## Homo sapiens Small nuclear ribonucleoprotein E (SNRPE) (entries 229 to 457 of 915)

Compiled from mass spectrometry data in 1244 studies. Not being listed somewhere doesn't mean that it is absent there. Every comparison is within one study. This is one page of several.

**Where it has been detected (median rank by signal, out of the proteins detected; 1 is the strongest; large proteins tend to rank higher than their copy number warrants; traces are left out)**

- RH36 cells [rank 840 of 4300 (1 study)]
- vertebra bone marrow [rank 950 of 5400 (1 study)]
- PANC-1 and stellate cell co-culture [rank 600 of 2200 (1 study)]
- MIA PaCa-2 cells [rank 910 of 5000 (12 studies, middle half 580 to 1300)]
- LN-229 cells [rank 690 of 2900 (1 study)]
- Expi293F cells [rank 760 of 3400 (1 study)]
- H1975 cells [rank 720 of 3000 (1 study)]
- breast lobules [rank 390 of 900 (1 study)]
- C-33 A cells [rank 490 of 1400 (1 study)]
- OE19 cells [rank 750 of 3200 (1 study)]
- K562 cells [rank 1000 of 6100 (20 studies, middle half 510 to 2200)]
- SW620 cells [rank 790 of 3500 (5 studies, 320 to 3900)]
- A549-ACE2 cells (Homo sapiens with Severe acute respiratory syndrome coronavirus 2) [rank 980 of 5400 (2 studies, 540 to 1400)]
- VL-17A cells [rank 1000 of 6100 (1 study)]
- HepAD38 cells [rank 890 of 4400 (1 study)]
- RPMI-8226 cells [rank 1100 of 6200 (2 studies, 100 to 2000)]
- H1944 cells [rank 700 of 2700 (1 study)]
- adrenal gland [rank 1100 of 6900 (2 studies, 720 to 1500)]
- medulloblastoma [rank 1200 of 7700 (2 studies, 850 to 1500)]
- H1299 cells [rank 1200 of 7300 (3 studies, 480 to 2300)]
- breast [rank 1100 of 6600 (2 studies, 400 to 1800)]
- rectal cancer [rank 860 of 4000 (1 study)]
- iPSC-derived podocytes [rank 790 of 3400 (1 study)]
- LOUCY cells [rank 820 of 3600 (1 study)]
- enteroids [rank 1100 of 6300 (1 study)]
- skeletal muscle organoids [rank 420 of 920 (1 study)]
- SK-MEL-147 cells [rank 1200 of 8000 (1 study)]
- iPS cells [rank 870 of 3800 (4 studies, 530 to 1200)]
- ME-1 cells [rank 1100 of 5800 (1 study)]
- skin fibroblasts [rank 940 of 4500 (5 studies, 630 to 1800)]
- P12-ICHIKAWA cells [rank 810 of 3300 (1 study)]
- adrenal medulla [rank 690 of 2400 (1 study)]
- OCI-AML3 cells [rank 930 of 4300 (3 studies, 150 to 2000)]
- KARPAS-45 cells [rank 820 of 3400 (1 study)]
- olfactory mucosa [rank 810 of 3300 (1 study)]
- skin [rank 820 of 3400 (8 studies, middle half 470 to 1200)]
- CaOV3 cells [rank 1000 of 5000 (1 study)]
- esophageal epithelium [rank 710 of 2500 (1 study)]
- SF188 cells [rank 750 of 2800 (1 study)]
- DLD-1 cells [rank 890 of 3800 (9 studies, middle half 750 to 1800)]
- naive T cells [rank 1100 of 5400 (1 study)]
- iPSC-derived myoblasts [rank 1100 of 5700 (1 study)]
- PEER cells [rank 840 of 3400 (1 study)]
- intrahepatic cholangiocarcinoma cell lines [rank 740 of 2700 (1 study)]
- gastric tumor tissue immune cells [rank 590 of 1600 (1 study)]
- HFF-1 cells [rank 1000 of 4700 (4 studies, 400 to 1300)]
- bile duct [rank 990 of 4600 (1 study)]
- CD3+ T cells [rank 820 of 3100 (1 study)]
- cardiac fibroblasts [rank 830 of 3200 (2 studies, 590 to 1100)]
- T24 cells [rank 1100 of 5700 (3 studies, 500 to 1500)]
- Calu-3 cells [rank 1300 of 7400 (2 studies, 130 to 2400)]
- triple-negative breast cancer cells [rank 710 of 2300 (1 study)]
- KURAMOCHI cells [rank 1100 of 5100 (1 study)]
- HL-60 cells [rank 1100 of 5400 (5 studies, 340 to 1900)]
- BT12 cells [rank 720 of 2400 (1 study)]
- HPAC cells [rank 730 of 2400 (3 studies, 43 to 1400)]
- NIH:OVCAR-3 cells [rank 1100 of 4900 (1 study)]
- EOL-1 cells [rank 1200 of 5900 (1 study)]
- 2102Ep cells [rank 850 of 3200 (1 study)]
- H9 embryonic stem cells [rank 1000 of 4600 (1 study)]
- HCT116 cells [rank 1100 of 4900 (33 studies, middle half 720 to 1900)]
- ALL-SIL cells [rank 870 of 3300 (1 study)]
- macrophages [rank 950 of 3900 (1 study)]
- monocyte-derived macrophages [rank 1200 of 5700 (7 studies, 670 to 1900)]
- 2-cell embryo [rank 1200 of 6100 (1 study)]
- esophagus [rank 900 of 3400 (3 studies, 560 to 2600)]
- thyroid gland [rank 970 of 4000 (3 studies, 710 to 1200)]
- femoral artery [rank 940 of 3600 (1 study)]
- substantia nigra [rank 1100 of 5200 (1 study)]
- Calu-3 cells (Homo sapiens with Severe acute respiratory syndrome coronavirus 2) [rank 1300 of 7400 (4 studies, 120 to 3600)]
- UT-7 cells [rank 1200 of 5900 (1 study)]
- conventional CD4+ T cells [rank 860 of 3000 (1 study)]
- MCF10A cells [rank 1100 of 4500 (10 studies, middle half 680 to 1300)]
- OECM-1 cells [rank 1300 of 6700 (1 study)]
- HSB-2 cells [rank 920 of 3300 (1 study)]
- iPSC-derived midbrain dopaminergic neurons [rank 1300 of 6800 (2 studies, 1100 to 1500)]
- heart left ventricle [rank 1200 of 5500 (3 studies, 850 to 3900)]
- colorectal cancer organoids [rank 1300 of 6300 (2 studies, 190 to 2400)]
- RS4;11 cells [rank 1200 of 5800 (1 study)]
- cerebral organoids [rank 1200 of 5400 (9 studies, middle half 480 to 1500)]
- RPE1 cells [rank 890 of 3000 (5 studies, 580 to 3100)]
- H292 cells [rank 660 of 1700 (1 study)]
- THP-1 cells [rank 1100 of 4800 (17 studies, middle half 660 to 1600)]
- memory T cells [rank 1200 of 5500 (1 study)]
- SiHa cells [rank 610 of 1400 (1 study)]
- MOLT-16 cells [rank 940 of 3400 (1 study)]
- NCI-H1650 cells [rank 940 of 3300 (1 study)]
- SCC61 cells [rank 940 of 3300 (1 study)]
- WPMY-1 cells [rank 900 of 3100 (1 study)]
- ovarian tumor [rank 1400 of 7300 (3 studies, 360 to 1500)]
- Caki-1 cells [rank 770 of 2200 (3 studies, 420 to 980)]
- U2OS cells [rank 1200 of 5000 (19 studies, middle half 630 to 2000)]
- prostate [rank 1100 of 4700 (2 studies, 870 to 1400)]
- HSMM-C3 cells [rank 1100 of 4100 (1 study)]
- BJ-5ta cells [rank 1300 of 6400 (1 study)]
- astrocytes [rank 1100 of 4000 (3 studies, 1000 to 3000)]
- microglia [rank 1400 of 7200 (1 study)]
- pelvis [rank 1200 of 5400 (1 study)]
- EBC-1 cells [rank 1200 of 5000 (2 studies, 840 to 1600)]
- KGN cells [rank 1100 of 4200 (2 studies, 680 to 1500)]
- neural stem cells [rank 1600 of 8400 (2 studies, 720 to 2400)]
- gastric cancer cell lines [rank 1500 of 7500 (1 study)]
- medulloblastoma tumor [rank 1600 of 8300 (1 study)]
- Ramos cells [rank 1200 of 4500 (5 studies, 220 to 3900)]
- HUVEC-CS cells [rank 1300 of 5900 (1 study)]
- HPNE cells [rank 1200 of 4900 (1 study)]
- JSQ-3 cells [rank 990 of 3300 (1 study)]
- Caco-2 cells [rank 1200 of 4500 (7 studies, 350 to 3100)]
- U-87 MG cells [rank 1200 of 5200 (4 studies, 88 to 3100)]
- MNT-1 cells [rank 1300 of 5800 (2 studies, 440 to 2200)]
- regulatory T cells [rank 970 of 3100 (1 study)]
- colon goblet cells [rank 1400 of 6800 (1 study)]
- A431/CCKBR cells [rank 1000 of 3500 (1 study)]
- LUHMES cells [rank 1200 of 4700 (2 studies, 130 to 2300)]
- iPSC-derived cardiac cells [rank 1500 of 6800 (1 study)]
- NCI-H2030 cells [rank 1300 of 5600 (2 studies, 190 to 2500)]
- PLB-985 cells [rank 1400 of 5900 (1 study)]
- iPSC-derived macrophages [rank 1200 of 4500 (4 studies, 500 to 3800)]
- retina [rank 1100 of 4100 (2 studies, 810 to 1500)]
- Ewing sarcoma cells [rank 1500 of 7300 (1 study)]
- SK-N-BE(2) cells (Homo sapiens with Human alphaherpesvirus 3) [rank 1300 of 5600 (1 study)]
- A549 cells [rank 1400 of 6300 (25 studies, middle half 730 to 2100)]
- dermal lymphatic endothelial cells [rank 1200 of 4600 (1 study)]
- Capan-2 cells [rank 880 of 2400 (3 studies, 780 to 1200)]
- A431 cells [rank 1400 of 6200 (4 studies, 230 to 2300)]
- C1R cells [rank 850 of 2200 (1 study)]
- low-density neutrophils [rank 1000 of 3200 (1 study)]
- SK-OV-3 cells [rank 1100 of 3900 (4 studies, 820 to 2000)]
- high-grade glioma [rank 1100 of 3500 (2 studies, 490 to 1600)]
- SD-1 cells [rank 1400 of 5700 (1 study)]
- U251 cells [rank 1300 of 5400 (3 studies, 1300 to 1800)]
- BeWo b30 cells [rank 1200 of 4000 (1 study)]
- colon [rank 1200 of 4400 (3 studies, 760 to 1500)]
- lung [rank 1300 of 5300 (6 studies, 870 to 1800)]
- bronchial epithelial cells [rank 1100 of 3700 (3 studies, 690 to 3500)]
- SET-2 cells [rank 1400 of 5900 (1 study)]
- BT-549 cells [rank 1300 of 4800 (3 studies, 1200 to 4500)]
- carotid artery [rank 860 of 2200 (1 study)]
- tumor interstitial fluid [rank 880 of 2200 (1 study)]
- induced hepatocytes [rank 1400 of 5900 (1 study)]
- KM12 cells [rank 1400 of 5500 (2 studies, 92 to 2700)]
- SIG-M5 cells [rank 1400 of 5800 (1 study)]
- PL-21 cells [rank 1400 of 5700 (1 study)]
- KYSE-270 cells [rank 1700 of 8300 (1 study)]
- NT2-D1 cells [rank 1300 of 4800 (1 study)]
- MDA-MB-231 cells [rank 1300 of 4700 (32 studies, middle half 700 to 2000)]
- brain microvascular endothelial cells [rank 1300 of 5100 (4 studies, 1200 to 2000)]
- myospheres [rank 940 of 2500 (1 study)]
- mature scar [rank 710 of 1400 (1 study)]
- ACHN cells [rank 1100 of 3400 (1 study)]
- epidermal keratinocytes [rank 960 of 2600 (2 studies, 620 to 1300)]
- A549-ACE2 cells (Homo sapiens with Severe acute respiratory syndrome-related coronavirus) [rank 1400 of 5700 (1 study)]
- THP-1 macrophages [rank 1200 of 4000 (8 studies, middle half 980 to 1400)]
- heart [rank 1300 of 4200 (3 studies, 1100 to 1300)]
- HD-MB03 cells [rank 1300 of 4300 (2 studies, 1200 to 1400)]
- DAOY cells [rank 1500 of 5900 (2 studies, 560 to 2400)]
- pancreatic stellate cells [rank 1000 of 2600 (2 studies, 700 to 1300)]
- LS174T cells [rank 1300 of 4700 (2 studies, 1000 to 1600)]
- embryonic stem cells [rank 1600 of 7100 (6 studies, 270 to 4100)]
- HCT-15 cells [rank 1500 of 5900 (2 studies, 590 to 2400)]
- MOLT-4 cells [rank 1500 of 5600 (2 studies, 1200 to 1800)]
- BLM cells [rank 1700 of 7700 (1 study)]
- paraganglioma [rank 1200 of 3500 (1 study)]
- small airway [rank 1000 of 2600 (1 study)]
- placenta barrier model [rank 1700 of 7000 (1 study)]
- HCC38 cells [rank 620 of 960 (1 study)]
- A549 cells (Homo sapiens with Severe acute respiratory syndrome coronavirus 2) [rank 1300 of 4100 (4 studies, 640 to 3600)]
- SU.86.86 cells [rank 1800 of 7900 (1 study)]
- neuroblastoma cells [rank 960 of 2300 (2 studies, 480 to 1400)]
- BT-20 cells [rank 1600 of 6000 (2 studies, 90 to 3000)]
- NCI-H1975 cells [rank 1800 of 7900 (1 study)]
- 22Rv1 cells [rank 1400 of 5100 (8 studies, middle half 600 to 2000)]
- UM-UC-3 cells [rank 1300 of 4100 (2 studies, 850 to 1800)]
- JeKo-1 cells [rank 1500 of 5500 (1 study)]
- KG-1 cells [rank 1600 of 6000 (1 study)]
- stem cell-derived cardiomyocyte aggregates [rank 1300 of 4000 (1 study)]
- skull [rank 1300 of 4200 (2 studies, 800 to 1800)]
- urinary bladder [rank 1400 of 4600 (1 study)]
- KG-1a cells [rank 1600 of 6000 (1 study)]
- keratinocytes [rank 1300 of 4100 (6 studies, 500 to 2800)]
- CD34+ hematopoietic stem/progenitor cells [rank 1700 of 7000 (1 study)]
- SUIT-2 cells [rank 980 of 2300 (2 studies, 640 to 1300)]
- AsPC-1 cells [rank 1200 of 3200 (2 studies, 670 to 1700)]
- Kasumi-1 cells [rank 1400 of 4500 (3 studies, 400 to 1500)]
- RKO cells [rank 1500 of 5200 (7 studies, 210 to 2500)]
- vertebra [rank 1600 of 5700 (1 study)]
- pheochromocytoma cells [rank 1300 of 3600 (1 study)]
- A549 cells (Homo sapiens with Influenza A virus) [rank 1800 of 7100 (4 studies, 580 to 2100)]
- U937 cells [rank 1500 of 5400 (6 studies, 520 to 5000)]
- CHP-212 cells [rank 920 of 1900 (1 study)]
- A1847 cells [rank 1400 of 4400 (1 study)]
- 1321N1 cells [rank 2200 of 11000 (1 study)]
- 293T cells [rank 1600 of 5400 (2 studies, 520 to 2600)]
- SQ20B cells [rank 1200 of 3200 (1 study)]
- adipocytes [rank 1300 of 3700 (2 studies, 940 to 1700)]
- spleen [rank 1200 of 3200 (1 study)]
- thyroid [rank 930 of 1900 (2 studies, 570 to 1300)]
- THP-1 cells (Homo sapiens with Mycobacterium marinum) [rank 1200 of 3100 (1 study)]
- cortical neurons [rank 1000 of 2200 (1 study)]
- DKFZ-BT66 cells [rank 1600 of 5700 (1 study)]
- LNCaP-abl cells [rank 940 of 1900 (1 study)]
- brain [rank 1500 of 5100 (3 studies, 170 to 2500)]
- C-28/I2 cells [rank 1300 of 3800 (1 study)]
- GP2d cells [rank 1700 of 6200 (1 study)]
- gastric tumor tissue [rank 840 of 1500 (1 study)]
- OCI-AML2 cells [rank 1600 of 5200 (2 studies, 1300 to 1900)]
- differentiated neural progenitor cells [rank 1700 of 5900 (1 study)]
- SKM-1 cells [rank 1700 of 6000 (1 study)]
- colon mucosa [rank 1500 of 4600 (2 studies, 810 to 2200)]
- lung tumor [rank 1400 of 4100 (4 studies, 1200 to 3100)]
- HEL92.1.7 cells [rank 1700 of 5800 (1 study)]
- EA.hy926 cells [rank 2000 of 7900 (2 studies, 960 to 3000)]
- lentoid bodies [rank 2100 of 8700 (1 study)]
- Caki-2 cells [rank 1300 of 3300 (1 study)]
- 786-O cells [rank 970 of 1900 (2 studies, 660 to 1300)]
- MM6 cells [rank 1700 of 5900 (1 study)]
- HFF-1 cells (Homo sapiens with Monkeypox virus) [rank 1200 of 3000 (1 study)]
- meninges [rank 1200 of 3100 (1 study)]
- HepaRG cells [rank 1100 of 2200 (3 studies, 870 to 1100)]
- 3D intestinal model (Homo sapiens with Entamoeba histolytica) [rank 790 of 1200 (1 study)]
- acute myeloid leukemia cells [rank 1500 of 4300 (1 study)]
- trophectoderm stem cells [rank 1200 of 3000 (1 study)]
- AGS cells [rank 1600 of 5300 (3 studies, 780 to 1700)]
- HFF-1 cells (Homo sapiens with Human betaherpesvirus 5) [rank 1600 of 5100 (1 study)]
- Patu-T cells [rank 1200 of 2800 (1 study)]
- DKFZ-BT40 cells [rank 1700 of 5600 (1 study)]
- mammary xenograft tumor (Homo sapiens with Mus musculus) [rank 2100 of 8100 (1 study)]
- aortic valve [rank 1400 of 3800 (1 study)]
- foreskin fibroblasts [rank 1300 of 3000 (3 studies, 580 to 3800)]